## AAEL000331 (Elongation factor Ts, mitochondrial), Aedes aegypti [Q17PI0]

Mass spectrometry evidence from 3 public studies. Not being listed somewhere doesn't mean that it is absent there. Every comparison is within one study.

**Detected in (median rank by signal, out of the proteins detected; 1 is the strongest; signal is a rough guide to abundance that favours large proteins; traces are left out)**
• Aag-2 cells (Aedes aegypti with Chikungunya virus): rank 830 of 1300 (1 study)
• testis (Aedes aegypti with Wolbachia pipientis): rank 1100 of 2400 (1 study)
• midgut: rank 1300 of 2900 (1 study)

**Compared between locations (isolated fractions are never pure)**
• early embryo vs testis, in Aedes aegypti: quantified only in testis (n=3)